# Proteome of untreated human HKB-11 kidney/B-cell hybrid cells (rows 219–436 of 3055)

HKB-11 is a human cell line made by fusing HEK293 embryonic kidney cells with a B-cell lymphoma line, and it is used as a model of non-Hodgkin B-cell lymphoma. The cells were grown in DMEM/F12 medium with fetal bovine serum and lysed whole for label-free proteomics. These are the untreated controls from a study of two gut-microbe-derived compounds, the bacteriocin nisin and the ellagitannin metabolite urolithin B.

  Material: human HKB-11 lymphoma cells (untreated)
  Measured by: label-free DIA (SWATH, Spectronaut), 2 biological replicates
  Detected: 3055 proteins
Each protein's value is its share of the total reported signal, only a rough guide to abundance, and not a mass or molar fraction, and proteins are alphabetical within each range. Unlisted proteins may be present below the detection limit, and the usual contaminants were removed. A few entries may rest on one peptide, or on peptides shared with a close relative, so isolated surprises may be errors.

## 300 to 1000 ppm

| Gene | Protein id |
| --- | --- |
| ACAT1 | P24752 |
| ACAT2 | Q9BWD1 |
| ACTN4 | O43707 |
| ACTR1B | P42025 |
| ADH5 | P11766 |
| AHSA1 | O95433 |
| AK2 | P54819 |
| AKR1B1 | P15121 |
| ALYREF | Q86V81 |
| ANP32B | Q92688 |
| API5 | Q9BZZ5 |
| ARHGDIA | P52565 |
| ARPC4 | P59998 |
| ATIC | P31939 |
| ATP5F1C | P36542 |
| ATP5F1D | P30049 |
| ATP5F1E/ATP5F1EP2 | P56381 |
| BANF1 | O75531 |
| BCLAF1 | Q9NYF8 |
| CA2 | P00918 |
| CACYBP | Q9HB71 |
| CALU | O43852 |
| CAND1 | Q86VP6 |
| CAP1 | Q01518 |
| CCDC47 | Q96A33 |
| CDC37 | Q16543 |
| CDK2 | P24941 |
| CLTC | Q00610 |
| COX5B | P10606 |
| CSTB | P04080 |
| CTSD | P07339 |
| DDB1 | Q16531 |
| DDT | P30046 |
| DDX17 | Q92841 |
| DDX21 | Q9NR30 |
| DDX39B | Q13838 |
| DDX3X | O00571 |
| DDX5 | P17844 |
| DLAT | P10515 |
| DLD | P09622 |
| ECHS1 | P30084 |
| EDF1 | O60869 |
| EEF1D | P29692 |
| EIF1AX | P47813 |
| EIF3B | P55884 |
| EIF3D | O15371 |
| EIF3E | P60228 |
| EIF3G | O75821 |
| EIF3I | Q13347 |
| EIF3L | Q9Y262 |
| EIF4A3 | P38919 |
| ELAVL1 | Q15717 |
| ELOB | Q15370 |
| ENO3 | P13929 |
| ENTPD8 | Q5MY95 |
| EPRS1 | P07814 |
| ERH | P84090 |
| ETFB | P38117 |
| EWSR1 | Q01844 |
| EXOSC2 | Q13868 |
| EZR | P15311 |
| FBL | P22087 |
| FKBP3 | Q00688 |
| FUBP1 | Q96AE4 |
| FUBP3 | Q96I24 |
| GANAB | Q14697 |
| GART | P22102 |
| GMPS | P49915 |
| GNAI2 | P04899 |
| GNB2 | P62879 |
| GOT2 | P00505 |
| GSPT1 | P15170 |
| GSTP1 | P09211 |
| HADH | Q16836 |
| HDGF | P51858 |
| HDLBP | Q00341 |
| HMGB2 | P26583 |
| HMGB3 | O15347 |
| HNRNPA3 | P51991 |
| HNRNPF | P52597 |
| HNRNPH1 | P31943 |
| HNRNPH3 | P31942 |
| HPRT1 | P00492 |
| HSP90AB2P | Q58FF8 |
| HSPA9 | P38646 |
| IGF2BP1 | Q9NZI8 |
| ILF2 | Q12905 |
| IRS4 | O14654 |
| KHDRBS1 | Q07666 |
| KPNA2 | P52292 |
| LAMP1 | P11279 |
| LMNB2 | Q03252 |
| LRPPRC | P42704 |
| LTA4H | P09960 |
| MACROH2A1 | O75367 |
| MAP4 | P27816 |
| MATR3 | P43243 |
| MCM2 | P49736 |
| MCM3 | P25205 |
| MCM4 | P33991 |
| MCM5 | P33992 |
| MCM6 | Q14566 |
| MCM7 | P33993 |
| MON1A | Q86VX9 |
| MRPL12 | P52815 |
| MYH9 | P35579 |
| MYL12B/MYL12A | O14950 |
| NAP1L1 | P55209 |
| NME1 | P15531 |
| NPEPPS | P55786 |
| NUDC | Q9Y266 |
| NUP210 | Q8TEM1 |
| NUTF2 | P61970 |
| OLA1 | Q9NTK5 |
| P4HB | P07237 |
| PCMT1 | P22061 |
| PDHB | P11177 |
| PDLIM1 | O00151 |
| PGD | P52209 |
| PGRMC1 | O00264 |
| PGRMC2 | O15173 |
| PIN4 | Q9Y237 |
| PPIB | P23284 |
| PPP2R1A | P30153 |
| PPP3CA | Q08209 |
| PRDX4 | Q13162 |
| PRKCSH | P14314 |
| PRKDC | P78527 |
| PRPF19 | Q9UMS4 |
| PSAT1 | Q9Y617 |
| PSMA3 | P25788 |
| PSMA4 | P25789 |
| PSMA5 | P28066 |
| PSMA7 | O14818 |
| PSMB1 | P20618 |
| PSMB6 | P28072 |
| PSMB7 | Q99436 |
| PSMC1 | P62191 |
| PSMC2 | P35998 |
| PSMC5 | P62195 |
| PSMD14 | O00487 |
| PTGES3 | Q15185 |
| PTMS | P20962 |
| PUF60 | Q9UHX1 |
| RAB5C | P51148 |
| RAC3 | P60763 |
| RAD23B | P54727 |
| RALY | Q9UKM9 |
| RANGAP1 | P46060 |
| RBMX | P38159 |
| RBX1 | P62877 |
| RHOA | P61586 |
| RPL14 | P50914 |
| RPL18 | Q07020 |
| RPL21 | P46778 |
| RPL24 | P83731 |
| RPL29 | P47914 |
| RPL36A | P83881 |
| RPL5 | P46777 |
| RPN1 | P04843 |
| RPS10 | P46783 |
| RPS15 | P62841 |
| RPS23 | P62266 |
| RPS27 | P42677 |
| RPS27L | Q71UM5 |
| RPS6 | P62753 |
| RUVBL1 | Q9Y265 |
| RUVBL2 | Q9Y230 |
| SAE1 | Q9UBE0 |
| SAR1A | Q9NR31 |
| SARNP | P82979 |
| SF3B3 | Q15393 |
| SHMT2 | P34897 |
| SLC25A3 | Q00325 |
| SND1 | Q7KZF4 |
| SNRNP200 | O75643 |
| SNRNP70 | P08621 |
| SNRPD2 | P62316 |
| SNU13 | P55769 |
| SOD1 | P00441 |
| SRI | P30626 |
| SRM | P19623 |
| SRP14 | P37108 |
| SRP9 | P49458 |
| SRSF3 | P84103 |
| SRSF4 | Q08170 |
| SRSF7 | Q16629 |
| SRSF9 | Q13242 |
| SSRP1 | Q08945 |
| STRAP | Q9Y3F4 |
| SUB1 | P53999 |
| SUMO2 | P61956 |
| SUPT16H | Q9Y5B9 |
| SYNCRIP | O60506 |
| TAGLN2 | P37802 |
| TARS1 | P26639 |
| TBCA | O75347 |
| TMPO | P42167 |
| TMSB10 | P63313 |
| TMSB4X | P62328 |
| TOP1 | P11387 |
| TPM4 | P67936 |
| TRA2B | P62995 |
| TRAP1 | Q12931 |
| TUBA1C | Q9BQE3 |
| TUFM | P49411 |
| U2AF2 | P26368 |
| U2SURP | O15042 |
| UBE2D3 | P61077 |
| UBE2E1/UBE2E3/UBE2E2 | P51965 |
| UBE2I | P63279 |
| UBE2M | P61081 |
| UBE2N | P61088 |
| UBE2V1 | Q13404 |
| VPS28 | Q9UK41 |
| WDR1 | O75083 |
| YWHAH | Q04917 |
| ZNF384 | Q8TF68 |